Title: Proteins co-purifying with EGFP-Fis1 versus EGFP-OMP25 from mouse fibroblasts

Fis1 is a small tail-anchored protein of the mitochondrial outer membrane that is needed for several forms of mitophagy, the autophagic removal of mitochondria. Mouse fibroblasts expressing EGFP-tagged Fis1 or EGFP-tagged OMP25 were lysed in mild detergent. The tagged proteins and their partners were captured on GFP-nanobody beads and released by protease cleavage. OMP25 is another outer-membrane protein, so it serves as a control for proteins that bind any mitochondrial outer-membrane bait or the beads.

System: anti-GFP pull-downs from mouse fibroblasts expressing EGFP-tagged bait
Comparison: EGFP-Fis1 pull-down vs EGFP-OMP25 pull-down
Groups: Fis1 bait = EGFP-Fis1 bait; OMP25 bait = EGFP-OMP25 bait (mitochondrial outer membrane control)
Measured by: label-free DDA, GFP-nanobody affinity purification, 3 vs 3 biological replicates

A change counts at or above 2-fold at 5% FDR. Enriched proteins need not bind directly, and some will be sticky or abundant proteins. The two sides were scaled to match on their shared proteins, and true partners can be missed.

Of 607 proteins compared, 97 were enriched.

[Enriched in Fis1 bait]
Mitochondrial fission 1 protein (Fis1): 1700-fold, 3/3 agree; 60S ribosomal protein L18 (Rpl18): 53-fold, 3/3 agree; Fascin (Fscn1): 20-fold, 3/3 agree; Transketolase (Tkt): 12-fold, 3/3 agree; Eukaryotic translation initiation factor 4 gamma 1 (Eif4g1): 11-fold, 3/3 agree; TBC1 domain family member 15 (Tbc1d15): 11-fold, 3/3 agree; Fructose-bisphosphate aldolase (Aldoa): 8.1-fold, 3/3 agree; E3 ubiquitin-protein ligase (Siah1b): 7.6-fold, 3/3 agree; Brain acid soluble protein 1 (Basp1): 7.5-fold, 3/3 agree; Eukaryotic translation initiation factor 3 subunit C (Eif3c): 7.3-fold, 3/3 agree; Prelamin-A/C (Lmna): 7.2-fold, 3/3 agree; U2 small nuclear ribonucleoprotein A' (Snrpa1): 7.1-fold, 3/3 agree; Inosine-5'-monophosphate dehydrogenase 2 (Impdh2): 7.1-fold, 3/3 agree; Serine hydroxymethyltransferase, mitochondrial (Shmt2): 6.9-fold, 3/3 agree; Galectin-1 (Lgals1): 6.7-fold, 3/3 agree; Eukaryotic translation initiation factor 3 subunit I (Eif3i): 6.4-fold, 3/3 agree; Calreticulin (Calr): 6-fold, 3/3 agree; Drebrin (Dbn1): 5.5-fold, 3/3 agree; Malate dehydrogenase, mitochondrial (Mdh2): 5.4-fold, 3/3 agree; Phosphoglycerate mutase 1 (Pgam1): 5.3-fold, 3/3 agree; Lupus La protein homolog (Ssb): 5.2-fold, 3/3 agree; Annexin A5 (Anxa5): 5.2-fold, 3/3 agree; High mobility group protein B2 (Hmgb2): 5.1-fold, 3/3 agree; Pyruvate kinase PKM (Pkm): 4.8-fold, 3/3 agree; E3 ubiquitin-protein ligase SIAH1A (Siah1a): 4.8-fold, 3/3 agree; Transgelin-2 (Tagln2): 4.6-fold, 3/3 agree; Valine--tRNA ligase (Vars1): 4.6-fold, 3/3 agree; Transcription intermediary factor 1-beta (Trim28): 4.3-fold, 3/3 agree; Tropomyosin alpha-3 chain (Tpm3): 4.2-fold, 3/3 agree.
Polyadenylate-binding protein (Pabpc4): 4.2-fold, 3/3 agree; Heat shock 70 kDa protein 4 (Hspa4): 4.2-fold, 3/3 agree; Cellular tumor antigen p53 (Tp53): 4-fold, 3/3 agree; 10 kDa heat shock protein, mitochondrial (Hspe1): 3.9-fold, 3/3 agree; Polyadenylate-binding protein 1 (Pabpc1): 3.8-fold, 3/3 agree; FACT complex subunit (Supt16): 3.6-fold, 3/3 agree; Poly [ADP-ribose] polymerase 2 (Parp2): 3.6-fold, 3/3 agree; Nucleolar RNA helicase 2 (Ddx21): 3.6-fold, 3/3 agree; Lysine--tRNA ligase (Kars): 3.6-fold, 3/3 agree; Guanine nucleotide-binding protein G(s) subunit alpha isoforms short (Gnas): 3.5-fold, 3/3 agree; Actin-related protein 2 (Actr2): 3.4-fold, 3/3 agree; L-lactate dehydrogenase (Ldha): 3.4-fold, 3/3 agree; 26S proteasome regulatory subunit 8 (Psmc5): 3.4-fold, 3/3 agree; 26S proteasome non-ATPase regulatory subunit 4 (Psmd4): 3.3-fold, 3/3 agree; Filamin-B (Flnb): 3.3-fold, 3/3 agree; Nucleosome assembly protein 1-like 1 (Nap1l1): 3.3-fold, 3/3 agree; Endoplasmin (Hsp90b1): 3.2-fold, 3/3 agree; Eukaryotic translation initiation factor 3 subunit A (Eif3a): 3.2-fold, 3/3 agree; Caveolae-associated protein 2 (Cavin2): 3.2-fold, 3/3 agree; Peptidyl-prolyl cis-trans isomerase A (Ppia): 3.1-fold, 3/3 agree; Tropomyosin alpha-4 chain (Tpm4): 3.1-fold, 3/3 agree; Y-box-binding protein 1 (Ybx1): 3.1-fold, 3/3 agree; Phosphoglycerate kinase 1 (Pgk1): 3-fold, 3/3 agree; Tropomyosin 3, related sequence 7 (Tpm3-rs7): 2.9-fold, 3/3 agree; KH domain-containing RNA-binding protein QKI (Qki): 2.9-fold, 3/3 agree; Y-box-binding protein 3 (Ybx3): 2.8-fold, 3/3 agree; Succinate dehydrogenase [ubiquinone] flavoprotein subunit, mitochondrial (Sdha): 2.8-fold, 3/3 agree; Proliferation-associated protein 2G4 (Pa2g4): 2.7-fold, 3/3 agree; Heat shock protein 105 kDa (Hsph1): 2.7-fold, 3/3 agree.
PDZ and LIM domain protein 1 (Pdlim1): 2.7-fold, 3/3 agree; Triosephosphate isomerase (Tpi1): 2.7-fold, 3/3 agree; Small ribosomal subunit protein eS28 (Rps28): 2.6-fold, 3/3 agree; T-complex protein 1 subunit zeta (Cct6a): 2.6-fold, 3/3 agree; Histone deacetylase 1 (Hdac1): 2.5-fold, 3/3 agree; Fibronectin (Fn1): 2.5-fold, 3/3 agree; Heat shock protein HSP 90-alpha (Hsp90aa1): 2.4-fold, 3/3 agree; Large ribosomal subunit protein P1 (Rplp1): 2.4-fold, 3/3 agree; RNA-binding protein FXR1 (Fxr1): 2.4-fold, 2/2 agree; 14-3-3 protein gamma (Ywhag): 2.3-fold, 3/3 agree; Far upstream element-binding protein 2 (Khsrp): 2.2-fold, 3/3 agree; 40S ribosomal protein S12 (Rps12): 2.2-fold, 3/3 agree; Moesin (Msn): 2.2-fold, 3/3 agree; Microtubule-associated protein 4 (Map4): 2.2-fold, 3/3 agree; Large ribosomal subunit protein uL18 (Rpl5): 2.2-fold, 3/3 agree; Lactadherin (Mfge8): 2.1-fold, 3/3 agree; Eukaryotic translation initiation factor 6 (Eif6): 2.1-fold, 3/3 agree; Delta-1-pyrroline-5-carboxylate synthase (Aldh18a1): 2.1-fold, 3/3 agree; 60 kDa heat shock protein, mitochondrial (Hspd1): 2-fold, 3/3 agree; Actin-related protein 2/3 complex subunit 1B (Arpc1b): 2-fold, 3/3 agree; Large ribosomal subunit protein P2 (Rplp2): 2-fold, 3/3 agree.

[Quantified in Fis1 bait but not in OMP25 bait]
Ras GTPase-activating protein 3 (Rasa3): 3/3 replicates; GTP-binding nuclear protein Ran (1700009N14Rik): 3/3 replicates; Replication protein A subunit (Rpa1): 3/3 replicates; FACT complex subunit SSRP1 (Ssrp1): 3/3 replicates; Annexin A3 (Anxa3): 3/3 replicates; GTPase NRas (Nras): 3/3 replicates; Cadherin-13 (Cdh13): 3/3 replicates; Septin-2 (Septin2): 3/3 replicates; Annexin A6 (Anxa6): 3/3 replicates; Stathmin (Stmn1): 3/3 replicates; Septin-11 (Septin11): 3/3 replicates; Vinculin (Vcl): 3/3 replicates; Phosphoserine aminotransferase (Psat1): 3/3 replicates; Laminin subunit beta-1 (Lamb1): 3/3 replicates; Epidermal growth factor receptor kinase substrate 8 (Eps8): 3/3 replicates; Protein PRRC2C (Prrc2c): 3/3 replicates.
Citrate synthase, mitochondrial (Cs): 3/3 replicates; KH domain-containing, RNA-binding, signal transduction-associated protein 1 (Khdrbs1): 3/3 replicates.

Besides the bait, the actin-bundling protein Fascin1 and TBC1D15 are strongly enriched with Fis1. TBC1D15 is a Rab7 GTPase-activating protein previously known to bind Fis1. Many other enriched proteins are abundant cytosolic ones, such as glycolytic enzymes, translation initiation factors and the ribosomal protein RPL18 (the most enriched after the bait). Such proteins often co-purify in pull-downs, so enrichment alone does not show direct binding.